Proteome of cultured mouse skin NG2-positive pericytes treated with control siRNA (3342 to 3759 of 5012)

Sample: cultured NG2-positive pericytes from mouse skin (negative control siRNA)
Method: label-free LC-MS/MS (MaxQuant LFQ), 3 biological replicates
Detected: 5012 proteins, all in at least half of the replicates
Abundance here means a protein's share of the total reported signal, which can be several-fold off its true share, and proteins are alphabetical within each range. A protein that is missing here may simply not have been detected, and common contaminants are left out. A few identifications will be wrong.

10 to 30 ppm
Aatf Protein AATF [Q9JKX4]
Abcb1b/Abcb1a ATP-dependent translocase ABCB1 [P06795]
Abhd6 Monoacylglycerol lipase ABHD6 [Q8R2Y0]
Abr Active breakpoint cluster region-related protein [Q5SSL4]
Abraxas2 BRISC complex subunit Abraxas 2 [Q3TCJ1]
Acbd5 Acyl-CoA-binding domain-containing protein 5 [Q5XG73]
Ace Angiotensin-converting enzyme [P09470]
Acox3 Peroxisomal acyl-coenzyme A oxidase 3 [Q9EPL9]
Acyp1 Acylphosphatase-1 [P56376]
Agpat1 1-acyl-sn-glycerol-3-phosphate acyltransferase alpha [O35083]
Akap9 A-kinase anchor protein 9 [Q70FJ1]
Aqr RNA helicase aquarius [Q8CFQ3]
Arhgap6 Rho GTPase-activating protein 6 [O54834]
Arhgef18 Rho guanine nucleotide exchange factor 18 [Q6P9R4]
Arhgef25 Rho guanine nucleotide exchange factor 25 [Q9CWR0]
Atg16l1 Autophagy-related protein 16-1 [Q8C0J2]
Atg2b Autophagy-related protein 2 homolog B [Q80XK6]
B3galnt1 UDP-GalNAc:beta-1,3-N-acetylgalactosaminyltransferase 1 [Q920V1]
B3galt6 Beta-1,3-galactosyltransferase 6 [Q91Z92]
B4gat1 Beta-1,4-glucuronyltransferase 1 [Q8BWP8]
Bdh1 D-beta-hydroxybutyrate dehydrogenase, mitochondrial [Q80XN0]
Becn1 Beclin-1 [O88597]
Bicc1 Protein bicaudal C homolog 1 [Q99MQ1]
Bmp2k BMP-2-inducible protein kinase [Q91Z96]
Bola1 BolA-like protein 1 [Q9D8S9]
Brca2 Breast cancer type 2 susceptibility protein homolog [P97929]
Bri3bp BRI3-binding protein [Q8BXV2]
Bsdc1 BSD domain-containing protein 1 [Q80Y55]
Cc2d1a Coiled-coil and C2 domain-containing protein 1A [Q8K1A6]
Ccdc124 Coiled-coil domain-containing protein 124 [Q9D8X2]
Ccnd3 G1/S-specific cyclin-D3 [P30282]
Ccz1 Vacuolar fusion protein CCZ1 homolog [Q8C1Y8]
Cdc42ep1 Cdc42 effector protein 1 [Q91W92]
Chd1 Chromodomain-helicase-DNA-binding protein 1 [P40201]
Chkb Choline/ethanolamine kinase [O55229]
Clcn7 H(+)/Cl(-) exchange transporter 7 [O70496]
Cnot10 CCR4-NOT transcription complex subunit 10 [Q8BH15]
Cnpy3 Protein canopy homolog 3 [Q9DAU1]
Commd5 COMM domain-containing protein 5 [Q8R395]
Commd7 COMM domain-containing protein 7 [Q8BG94]
Cpd Carboxypeptidase D [O89001]
Cpsf7 Cleavage and polyadenylation specificity factor subunit 7 [Q8BTV2]
Cradd Death domain-containing protein CRADD [O88843]
Ctr9 RNA polymerase-associated protein CTR9 homolog [Q62018]
Dbr1 Lariat debranching enzyme [Q923B1]
Ddx20 Probable ATP-dependent RNA helicase DDX20 [Q9JJY4]
Dek Protein DEK [Q7TNV0]
Dhodh Dihydroorotate dehydrogenase (quinone), mitochondrial [O35435]
Dhrs4 Dehydrogenase/reductase SDR family member 4 [Q99LB2]
Dipk2a Divergent protein kinase domain 2A [Q3USZ8]
Dlgap4 Disks large-associated protein 4 [B1AZP2]
Dnaja4 DnaJ homolog subfamily A member 4 [Q9JMC3]
Dnph1 5-hydroxymethyl-dUMP N-hydrolase [Q80VJ3]
Dpm3 Dolichol-phosphate mannosyltransferase subunit 3 [Q9D1Q4]
Ebna1bp2 Probable rRNA-processing protein EBP2 [Q9D903]
Eif1a Eukaryotic translation initiation factor 1A [Q60872]
Eif2b1 Translation initiation factor eIF2B subunit alpha [Q99LC8]
Emc4 ER membrane protein complex subunit 4 [Q9CZX9]
Enpp1 Ectonucleotide pyrophosphatase/phosphodiesterase family member 1 [P06802]
Eps8l2 Epidermal growth factor receptor kinase substrate 8-like protein 2 [Q99K30]
Eri3 ERI1 exoribonuclease 3 [Q8C460]
Exog Nuclease EXOG, mitochondrial [Q8C163]
Exosc2 Exosome complex component RRP4 [Q8VBV3]
Fbxo30 F-box only protein 30 [Q8BJL1]
Fbxw8 F-box/WD repeat-containing protein 8 [Q8BIA4]
Fcsk L-fucose kinase [Q7TMC8]
Fez2 Fasciculation and elongation protein zeta-2 [Q6TYB5]
Fhod1 FH1/FH2 domain-containing protein 1 [Q6P9Q4]
Fip1l1 Pre-mRNA 3'-end-processing factor FIP1 [Q9D824]
Foxk1 Forkhead box protein K1 [P42128]
FRRS1 Ferric-chelate reductase 1 [Q8K385]
Galm Galactose mutarotase [Q8K157]
Galnt16 Polypeptide N-acetylgalactosaminyltransferase 16 [Q9JJ61]
Gas7 Growth arrest-specific protein 7 [Q60780]
Ggh Gamma-glutamyl hydrolase [Q9Z0L8]
Golm2 Protein GOLM2 [Q6P2L7]
Gpaa1 GPI-anchor transamidase component GPAA1 [Q9WTK3]
Gpc6 Glypican-6 [Q9R087]
Gphn Gephyrin [Q8BUV3]
Grcc10 Protein C10 [O35127]
Grk6 G protein-coupled receptor kinase 6 [O70293]
Hccs Holocytochrome c-type synthase [P53702]
Hmbs Porphobilinogen deaminase [P22907]
Htt Huntingtin [P42859]
Ikbkb Inhibitor of nuclear factor kappa-B kinase subunit beta [O88351]
Ipo13 Importin-13 [Q8K0C1]
Iqsec1 IQ motif and SEC7 domain-containing protein 1 [Q8R0S2]
Irf2bpl Probable E3 ubiquitin-protein ligase IRF2BPL [Q8K3X4]
Isg20 Interferon-stimulated gene 20 kDa protein [Q9JL16]
Itga6 Integrin alpha-6 [Q61739]
Itgb3 Integrin beta-3 [O54890]
Jagn1 Protein jagunal homolog 1 [Q5XKN4]
Kcmf1 E3 ubiquitin-protein ligase KCMF1 [Q80UY2]
Kctd12 BTB/POZ domain-containing protein KCTD12 [Q6WVG3]
Kdm1a Lysine-specific histone demethylase 1A [Q6ZQ88]
Kdsr 3-ketodihydrosphingosine reductase [Q6GV12]
Klhdc4 Kelch domain-containing protein 4 [Q921I2]
Klhl22 Kelch-like protein 22 [Q99JN2]
Lpar1 Lysophosphatidic acid receptor 1 [P61793]
Lrch3 DISP complex protein LRCH3 [Q8BVU0]
Lyn Tyrosine-protein kinase Lyn [P25911]
Lyplal1 Lysophospholipase-like protein 1 [Q3UFF7]
Macrod1 ADP-ribose glycohydrolase MACROD1 [Q922B1]
Mapk9 Mitogen-activated protein kinase 9 [Q9WTU6]
Mark3 MAP/microtubule affinity-regulating kinase 3 [Q03141]
Mboat7 Membrane-bound acylglycerophosphatidylinositol O-acyltransferase MBOAT7 [Q8CHK3]
Mcat Malonyl-CoA-acyl carrier protein transacylase, mitochondrial [Q8R3F5]
Mccc2 Methylcrotonoyl-CoA carboxylase beta chain, mitochondrial [Q3ULD5]
Mcee Methylmalonyl-CoA epimerase, mitochondrial [Q9D1I5]
Mmaa Methylmalonic aciduria type A homolog, mitochondrial [Q8C7H1]
Morf4l1 Mortality factor 4-like protein 1 [P60762]
Mrpl13 Large ribosomal subunit protein uL13m [Q9D1P0]
Mrpl50 Large ribosomal subunit protein mL50 [Q8VDT9]
Msra Mitochondrial peptide methionine sulfoxide reductase [Q9D6Y7]
Myo10 Unconventional myosin-X [F8VQB6]
Nanp N-acylneuraminate-9-phosphatase [Q9CPT3]
Ncoa5 Nuclear receptor coactivator 5 [Q91W39]
Ndufa2 NADH dehydrogenase [ubiquinone] 1 alpha subcomplex subunit 2 [Q9CQ75]
Noc4l Nucleolar complex protein 4 homolog [Q8BHY2]
Nt5e 5'-nucleotidase [Q61503]
Nucks1 Nuclear ubiquitous casein and cyclin-dependent kinase substrate 1 [Q80XU3]
Nudcd3 NudC domain-containing protein 3 [Q8R1N4]
Nup188 Nucleoporin NUP188 [Q6ZQH8]
Nup85 Nuclear pore complex protein Nup85 [Q8R480]
Pdcd2 Programmed cell death protein 2 [P46718]
Pdk1 [Pyruvate dehydrogenase (acetyl-transferring)] kinase isozyme 1, mitochondrial [Q8BFP9]
Pex11b Peroxisomal membrane protein 11B [Q9Z210]
Pih1d1 PIH1 domain-containing protein 1 [Q9CQJ2]
Pik3c3 Phosphatidylinositol 3-kinase catalytic subunit type 3 [Q6PF93]
Pip4p2 Type 2 phosphatidylinositol 4,5-bisphosphate 4-phosphatase [Q9CZX7]
Plch1 1-phosphatidylinositol 4,5-bisphosphate phosphodiesterase eta-1 [Q4KWH5]
Plrg1 Pleiotropic regulator 1 [Q922V4]
Polr2g DNA-directed RNA polymerase II subunit RPB7 [P62488]
Polr2h DNA-directed RNA polymerases I, II, and III subunit RPABC3 [Q923G2]
Polr2i DNA-directed RNA polymerase II subunit RPB9 [P60898]
Ppie Peptidyl-prolyl cis-trans isomerase E [Q9QZH3]
Ppif Peptidyl-prolyl cis-trans isomerase F, mitochondrial [Q99KR7]
Ppig Peptidyl-prolyl cis-trans isomerase G [A2AR02]
Ppih Peptidyl-prolyl cis-trans isomerase H [Q9D868]
Ppil3 Peptidyl-prolyl cis-trans isomerase-like 3 [Q9D6L8]
Ppp1r11 E3 ubiquitin-protein ligase PPP1R11 [Q8K1L5]
Ppp4r3a/Ppp4r3b Serine/threonine-protein phosphatase 4 regulatory subunit 3A [Q6P2K6]
Prkab1 5'-AMP-activated protein kinase subunit beta-1 [Q9R078]
Prmt7 Protein arginine N-methyltransferase 7 [Q922X9]
Prorsd1 Prolyl-tRNA synthetase associated domain-containing protein 1 [Q9D820]
Ptpmt1 Phosphatidylglycerophosphatase and protein-tyrosine phosphatase 1 [Q66GT5]
Ptprd Receptor-type tyrosine-protein phosphatase delta [Q64487]
Qsox2 Sulfhydryl oxidase 2 [Q3TMX7]
Raet1e Retinoic acid early-inducible protein 1-epsilon [Q9CZQ6]
Rars2 Probable arginine--tRNA ligase, mitochondrial [Q3U186]
Rbm17 Splicing factor 45 [Q8JZX4]
Rbm26 RNA-binding protein 26 [Q6NZN0]
Riox2 Ribosomal oxygenase 2 [Q8CD15]
Romo1 Reactive oxygen species modulator 1 [P60603]
Rpap1 RNA polymerase II-associated protein 1 [Q80TE0]
Sarnp SAP domain-containing ribonucleoprotein [Q9D1J3]
Scrib Protein scribble homolog [Q80U72]
Sdc4 Syndecan-4 [O35988]
Serhl Serine hydrolase-like protein [Q9EPB5]
Serpina3n/Serpina3m Serine protease inhibitor A3N [Q91WP6]
Sgcd Delta-sarcoglycan [P82347]
Siae Sialate O-acetylesterase [P70665]
Slc12a9 Solute carrier family 12 member 9 [Q99MR3]
Slc1a4 Neutral amino acid transporter A [O35874]
Slc35f6 Solute carrier family 35 member F6 [Q8VE96]
Slc39a7 Zinc transporter SLC39A7 [Q31125]
Slc7a5 Large neutral amino acids transporter small subunit 1 [Q9Z127]
Smad2 Mothers against decapentaplegic homolog 2 [Q62432]
Smad4 Mothers against decapentaplegic homolog 4 [P97471]
Snw1 SNW domain-containing protein 1 [Q9CSN1]
Snx14 Sorting nexin-14 [Q8BHY8]
Snx33 Sorting nexin-33 [Q4VAA7]
Spats2 Spermatogenesis-associated serine-rich protein 2 [Q8K1N4]
Stmn1 Stathmin [P54227]
Strn4 Striatin-4 [P58404]
Stx8 Syntaxin-8 [O88983]
Supv3l1 ATP-dependent RNA helicase SUPV3L1, mitochondrial [Q80YD1]
Syngr2 Synaptogyrin-2 [O55101]
Tacc2 Transforming acidic coiled-coil-containing protein 2 [Q9JJG0]
Tbc1d10a TBC1 domain family member 10A [P58802]
Tbc1d17 TBC1 domain family member 17 [Q8BYH7]
Tbk1 Serine/threonine-protein kinase TBK1 [Q9WUN2]
Tbrg4 FAST kinase domain-containing protein 4 [Q91YM4]
Thnsl2 Threonine synthase-like 2 [Q80W22]
Thoc1 THO complex subunit 1 [Q8R3N6]
Thoc3 THO complex subunit 3 [Q8VE80]
Tigar Fructose-2,6-bisphosphatase TIGAR [Q8BZA9]
Tmem106b Transmembrane protein 106B [Q80X71]
Tmem11 Transmembrane protein 11, mitochondrial [Q8BK08]
Tmem222 Transmembrane protein 222 [Q8BVA2]
Tmem30a Cell cycle control protein 50A [Q8VEK0]
Tmem59 Transmembrane protein 59 [Q9QY73]
Tmem87a Transmembrane protein 87A [Q8BXN9]
Tmem9b Transmembrane protein 9B [Q9JJR8]
Toe1 Target of EGR1 protein 1 [Q9D2E2]
Tprkb EKC/KEOPS complex subunit Tprkb [Q8QZZ7]
Trappc2l Trafficking protein particle complex subunit 2-like protein [Q9JME7]
Trappc5 Trafficking protein particle complex subunit 5 [Q9CQA1]
Trim30a Tripartite motif-containing protein 30A [P15533]
Trmt61a tRNA (adenine(58)-N(1))-methyltransferase catalytic subunit TRMT61A [Q80XC2]
Tsc1 Hamartin [Q9EP53]
Tspan6 Tetraspanin-6 [O70401]
Ttc38 Tetratricopeptide repeat protein 38 [A3KMP2]
Tubgcp3 Gamma-tubulin complex component 3 [P58854]
Txlna Alpha-taxilin [Q6PAM1]
Txnip Thioredoxin-interacting protein [Q8BG60]
Ube2l6 Ubiquitin/ISG15-conjugating enzyme E2 L6 [Q9QZU9]
Ubp1 Upstream-binding protein 1 [Q811S7]
Ubr5 E3 ubiquitin-protein ligase UBR5 [Q80TP3]
Ubxn7 UBX domain-containing protein 7 [Q6P5G6]
Utp14a U3 small nucleolar RNA-associated protein 14 homolog A [Q640M1]
Utp18 U3 small nucleolar RNA-associated protein 18 homolog [Q5SSI6]
Vkorc1l1 Vitamin K epoxide reductase complex subunit 1-like protein 1 [Q6TEK5]
Vma22 Vacuolar ATPase assembly protein VMA22 [Q8VE99]
Vrk1 Serine/threonine-protein kinase VRK1 [Q80X41]
Vwa8 von Willebrand factor A domain-containing protein 8 [Q8CC88]
Wdr5 WD repeat-containing protein 5 [P61965]
Xxylt1 Xyloside xylosyltransferase 1 [Q3U4G3]
Yes1 Tyrosine-protein kinase Yes [Q04736]
Yipf3 Protein YIPF3 [Q3UDR8]
Znf330 Zinc finger protein 330 [Q922H9]

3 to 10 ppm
Aagab Alpha- and gamma-adaptin-binding protein p34 [Q8R2R3]
Abhd11 sn-1-specific diacylglycerol lipase ABHD11 [Q8K4F5]
Abhd2 Monoacylglycerol lipase ABHD2 [Q9QXM0]
Acsf2 Medium-chain acyl-CoA ligase ACSF2, mitochondrial [Q8VCW8]
Adam17 Disintegrin and metalloproteinase domain-containing protein 17 [Q9Z0F8]
Adck1 AarF domain-containing protein kinase 1 [Q9D0L4]
Adgrg2 Adhesion G-protein coupled receptor G2 [Q8CJ12]
Adprm Manganese-dependent ADP-ribose/CDP-alcohol diphosphatase [Q99KS6]
Agpat3 1-acyl-sn-glycerol-3-phosphate acyltransferase gamma [Q9D517]
Agpat5 1-acyl-sn-glycerol-3-phosphate acyltransferase epsilon [Q9D1E8]
Alg10b Dol-P-Glc:Glc(2)Man(9)GlcNAc(2)-PP-Dol alpha-1,2-glucosyltransferase [Q3UGP8]
Ank3 Ankyrin-3 [G5E8K5]
Araf Serine/threonine-protein kinase A-Raf [P04627]
Arhgap29 Rho GTPase-activating protein 29 [Q8CGF1]
Armc1 Armadillo repeat-containing protein 1 [Q9D7A8]
Asb6 Ankyrin repeat and SOCS box protein 6 [Q91ZU1]
Ascc1 Activating signal cointegrator 1 complex subunit 1 [Q9D8Z1]
Atpaf1 ATP synthase mitochondrial F1 complex assembly factor 1 [Q811I0]
Bltp3b Bridge-like lipid transfer protein family member 3B [A2RSJ4]
Bnip3 BCL2/adenovirus E1B 19 kDa protein-interacting protein 3 [O55003]
Casp7 Caspase-7 [P97864]
Cbr4 3-oxoacyl-[acyl-carrier-protein] reductase [Q91VT4]
Ccdc88a Girdin [Q5SNZ0]
Ccm2 Cerebral cavernous malformations protein 2 homolog [Q8K2Y9]
Cct6b T-complex protein 1 subunit zeta-2 [Q61390]
Cdc42ep4 Cdc42 effector protein 4 [Q9JM96]
Cdh11 Cadherin-11 [P55288]
Cdkn2b Cyclin-dependent kinase 4 inhibitor B [P55271]
Cdr2 Cerebellar degeneration-related protein 2 [P97817]
Celsr2 Cadherin EGF LAG seven-pass G-type receptor 2 [Q9R0M0]
Ces2c/Ces2e Acylcarnitine hydrolase [Q91WG0]
Chchd6 MICOS complex subunit Mic25 [Q91VN4]
Chst12 Carbohydrate sulfotransferase 12 [Q99LL3]
Ciao2b Cytosolic iron-sulfur assembly component 2B [Q9D187]
Clpb Mitochondrial disaggregase [Q60649]
Cops7b COP9 signalosome complex subunit 7b [Q8BV13]
Coq8b Atypical kinase COQ8B, mitochondrial [Q566J8]
Coq9 Ubiquinone biosynthesis protein COQ9, mitochondrial [Q8K1Z0]
Cox17 Cytochrome c oxidase copper chaperone [P56394]
Crlf3 Cytokine receptor-like factor 3 [Q9Z2L7]
Csgalnact1 Chondroitin sulfate N-acetylgalactosaminyltransferase 1 [Q8BJQ9]
Cux1 Protein CASP [P70403]
Cxadr Coxsackievirus and adenovirus receptor homolog [P97792]
Daam1 Disheveled-associated activator of morphogenesis 1 [Q8BPM0]
Ddx31 ATP-dependent DNA helicase DDX31 [Q6NZQ2]
Ddx47 Probable ATP-dependent RNA helicase DDX47 [Q9CWX9]
Ddx52 Probable ATP-dependent RNA helicase DDX52 [Q8K301]
Ddx56 Probable ATP-dependent RNA helicase DDX56 [Q9D0R4]
Derl2 Derlin-2 [Q8BNI4]
Diablo Diablo IAP-binding mitochondrial protein [Q9JIQ3]
Dnajb12 DnaJ homolog subfamily B member 12 [Q9QYI4]
Dtd2 D-aminoacyl-tRNA deacylase 2 [Q8BHA3]
Dtnbp1 Dysbindin [Q91WZ8]
Eef1akmt1 EEF1A lysine methyltransferase 1 [Q9CY45]
Efemp2 EGF-containing fibulin-like extracellular matrix protein 2 [Q9WVJ9]
Eif2ak4 eIF-2-alpha kinase GCN2 [Q9QZ05]
Eif4e2 Eukaryotic translation initiation factor 4E type 2 [Q8BMB3]
Eif4ebp1 Eukaryotic translation initiation factor 4E-binding protein 1 [Q60876]
Elp4 Elongator complex protein 4 [Q9ER73]
Ergic3 Endoplasmic reticulum-Golgi intermediate compartment protein 3 [Q9CQE7]
Exosc5 Exosome complex component RRP46 [Q9CRA8]
Fam50a Protein FAM50A [Q9WV03]
Gcc1 GRIP and coiled-coil domain-containing protein 1 [Q9D4H2]
Gga1 ADP-ribosylation factor-binding protein GGA1 [Q8R0H9]
Gga2 ADP-ribosylation factor-binding protein GGA2 [Q6P5E6]
Ghitm Growth hormone-inducible transmembrane protein [Q91VC9]
Git2 ARF GTPase-activating protein GIT2 [Q9JLQ2]
Glce D-glucuronyl C5-epimerase [Q9EPS3]
Glt8d1 Glycosyltransferase 8 domain-containing protein 1 [Q6NSU3]
Golga1 Golgin subfamily A member 1 [Q9CW79]
Gorasp1 Golgi reassembly-stacking protein 1 [Q91X51]
Gstz1 Maleylacetoacetate isomerase [Q9WVL0]
Hagh Hydroxyacylglutathione hydrolase, mitochondrial [Q99KB8]
Hdac7 Histone deacetylase 7 [Q8C2B3]
Hdgfl3 Hepatoma-derived growth factor-related protein 3 [Q9JMG7]
Heatr6 HEAT repeat-containing protein 6 [Q6P1G0]
Hemk2 Methyltransferase HEMK2 [Q6SKR2]
Hira Protein HIRA [Q61666]
Homer3 Homer protein homolog 3 [Q99JP6]
Htra1 Serine protease HTRA1 [Q9R118]
Ifi205a Interferon-activable protein 205-A [Q8CGE8]
Jcad Junctional cadherin 5-associated protein [Q5DTX6]
Kdelr2 ER lumen protein-retaining receptor 2 [Q9CQM2]
Klc2 Kinesin light chain 2 [O88448]
Lancl2 LanC-like protein 2 [Q9JJK2]
Larp7 La-related protein 7 [Q05CL8]
Las1l Ribosomal biogenesis protein LAS1L [A2BE28]
Lemd3 Inner nuclear membrane protein Man1 [Q9WU40]
Lman2l VIP36-like protein [P59481]
Lrrc57 Leucine-rich repeat-containing protein 57 [Q9D1G5]
Lsg1 Large subunit GTPase 1 homolog [Q3UM18]
Ltv1 Protein LTV1 homolog [Q6NSQ7]
Mad2l1 Mitotic spindle assembly checkpoint protein MAD2A [Q9Z1B5]
Mak16 Protein MAK16 homolog [Q8BGS0]
Mettl16 RNA N(6)-adenosine-methyltransferase METTL16 [Q9CQG2]
Mfap1b/Mfap1a Microfibrillar-associated protein 1B [C0HKD9]
Mrpl53 Large ribosomal subunit protein mL53 [Q9D1H8]
Mrps35 Small ribosomal subunit protein mS35 [Q8BJZ4]
Msh2 DNA mismatch repair protein Msh2 [P43247]
Naprt Nicotinate phosphoribosyltransferase [Q8CC86]
Nat10 RNA cytidine acetyltransferase [Q8K224]
Ndufaf2 NADH dehydrogenase [ubiquinone] 1 alpha subcomplex assembly factor 2 [Q59J78]
Ndufb7 NADH dehydrogenase [ubiquinone] 1 beta subcomplex subunit 7 [Q9CR61]
Nipsnap1 Protein NipSnap homolog 1 [O55125]
Nle1 Notchless protein homolog 1 [Q8VEJ4]
Noc2l Nucleolar complex protein 2 homolog [Q9WV70]
Nop14 Nucleolar protein 14 [Q8R3N1]
Nt5dc1 5'-nucleotidase domain-containing protein 1 [Q8C5P5]
Nudt7 Peroxisomal coenzyme A diphosphatase NUDT7 [Q99P30]
Numb Protein numb homolog [Q9QZS3]
Nvl Nuclear valosin-containing protein-like [Q9DBY8]
Otud6b Deubiquitinase OTUD6B [Q8K2H2]
Ovca2 Esterase OVCA2 [Q9D7E3]
Pacs2 Phosphofurin acidic cluster sorting protein 2 [Q3V3Q7]
Pawr PRKC apoptosis WT1 regulator protein [Q925B0]
Pcid2 PCI domain-containing protein 2 [Q8BFV2]
Pcyt2 Ethanolamine-phosphate cytidylyltransferase [Q922E4]
Pex13 Peroxisomal membrane protein PEX13 [Q9D0K1]
Pgghg Protein-glucosylgalactosylhydroxylysine glucosidase [Q8BP56]
Pi4kb Phosphatidylinositol 4-kinase beta [Q8BKC8]
Pik3ca Phosphatidylinositol 4,5-bisphosphate 3-kinase catalytic subunit alpha isoform [P42337]
Pip4k2a Phosphatidylinositol 5-phosphate 4-kinase type-2 alpha [O70172]
Pip4p1 Type 1 phosphatidylinositol 4,5-bisphosphate 4-phosphatase [Q3TWL2]
Plcd3 1-phosphatidylinositol 4,5-bisphosphate phosphodiesterase delta-3 [Q8K2J0]
Plcl1 Inactive phospholipase C-like protein 1 [Q3USB7]
Pmm1 Phosphomannomutase 1 [O35621]
Pno1 RNA-binding protein PNO1 [Q9CPS7]
Polr1a DNA-directed RNA polymerase I subunit RPA1 [O35134]
Polr1b DNA-directed RNA polymerase I subunit RPA2 [P70700]
Ppan Suppressor of SWI4 1 homolog [Q91YU8]
Ppp1r13l RelA-associated inhibitor [Q5I1X5]
Ppp6r2 Serine/threonine-protein phosphatase 6 regulatory subunit 2 [Q8R3Q2]
Prpf38a Pre-mRNA-splicing factor 38A [Q4FK66]
Psme4 Proteasome activator complex subunit 4 [Q5SSW2]
Pus10 tRNA pseudouridine synthase Pus10 [Q9D3U0]
Pxdn Peroxidasin homolog [Q3UQ28]
Rab24 Ras-related protein Rab-24 [P35290]
Rabif Guanine nucleotide exchange factor MSS4 [Q91X96]
Rad21 Double-strand-break repair protein rad21 homolog [Q61550]
Ralgapa1 Ral GTPase-activating protein subunit alpha-1 [Q6GYP7]
Rbm28 RNA-binding protein 28 [Q8CGC6]
Rbm42 RNA-binding protein 42 [Q91V81]
Retreg3 Reticulophagy regulator 3 [Q9CQV4]
Rfc3 Replication factor C subunit 3 [Q8R323]
Rhbdf1 Inactive rhomboid protein 1 [Q6PIX5]
Rida 2-iminobutanoate/2-iminopropanoate deaminase [P52760]
Rilpl1 RILP-like protein 1 [Q9JJC6]
Rimoc1 RAB7A-interacting MON1-CCZ1 complex subunit 1 [Q8BR90]
Rp2 Protein XRP2 [Q9EPK2]
Rpia Ribose-5-phosphate isomerase [P47968]
Rptor Regulatory-associated protein of mTOR [Q8K4Q0]
Rufy1 RUN and FYVE domain-containing protein 1 [Q8BIJ7]
Saraf Store-operated calcium entry-associated regulatory factor [Q8R3Q0]
Sart1 U4/U6.U5 tri-snRNP-associated protein 1 [Q9Z315]
Serpinb8 Serpin B8 [O08800]
Sf3a2 Splicing factor 3A subunit 2 [Q62203]
Sgcb Beta-sarcoglycan [P82349]
Slc44a1 Choline transporter-like protein 1 [Q6X893]
Smap2 Stromal membrane-associated protein 2 [Q7TN29]
Smarcd2 SWI/SNF-related matrix-associated actin-dependent regulator of chromatin subfamily D member 2 [Q99JR8]
Smim1 Small integral membrane protein 1 [P0C8K7]
Smpdl3a Cyclic GMP-AMP phosphodiesterase SMPDL3A [P70158]
Snx17 Sorting nexin-17 [Q8BVL3]
Spryd7 SPRY domain-containing protein 7 [Q3TFQ1]
Stbd1 Starch-binding domain-containing protein 1 [Q8C7E7]
Sumf1 Formylglycine-generating enzyme [Q8R0F3]
Sympk Symplekin [Q80X82]
Syne3 Nesprin-3 [Q4FZC9]
Tbc1d5 TBC1 domain family member 5 [Q80XQ2]
Tfam Transcription factor A, mitochondrial [P40630]
Tgfbr1 TGF-beta receptor type-1 [Q64729]
Tgfbrap1 Transforming growth factor-beta receptor-associated protein 1 [Q3UR70]
Thoc5 THO complex subunit 5 homolog [Q8BKT7]
Thyn1 Thymocyte nuclear protein 1 [Q91YJ3]
Tjap1 Tight junction-associated protein 1 [Q9DCD5]
Tmem41b Transmembrane protein 41B [Q8K1A5]
Tnfrsf10b Tumor necrosis factor receptor superfamily member 10B [Q9QZM4]
Top3b DNA topoisomerase 3-beta-1 [Q9Z321]
Tp53bp2 Apoptosis-stimulating of p53 protein 2 [Q8CG79]
Tp53rkb EKC/KEOPS complex subunit Tp53rkb [Q99PW4]
Triap1 TP53-regulated inhibitor of apoptosis 1 [Q9D8Z2]
Trip13 Pachytene checkpoint protein 2 homolog [Q3UA06]
Trmt6 tRNA (adenine(58)-N(1))-methyltransferase non-catalytic subunit TRM6 [Q8CE96]
Ttpal Alpha-tocopherol transfer protein-like [Q9D3D0]
Ube2c Ubiquitin-conjugating enzyme E2 C [Q9D1C1]
Ube2g1 Ubiquitin-conjugating enzyme E2 G1 [P62254]
Ubqln4 Ubiquilin-4 [Q99NB8]
Usp38 Ubiquitin carboxyl-terminal hydrolase 38 [Q8BW70]
Utp6 U3 small nucleolar RNA-associated protein 6 homolog [Q8VCY6]
Vps37a Vacuolar protein sorting-associated protein 37A [Q8CHS8]
Vps37c Vacuolar protein sorting-associated protein 37C [Q8R105]
Wdr3 WD repeat-containing protein 3 [Q8BHB4]
Wdr45b WD repeat domain phosphoinositide-interacting protein 3 [Q9CR39]
Wdr7 WD repeat-containing protein 7 [Q920I9]
Wdr75 WD repeat-containing protein 75 [Q3U821]
Zfp36l2 mRNA decay activator protein ZFP36L2 [P23949]
Zranb2 Zinc finger Ran-binding domain-containing protein 2 [Q9R020]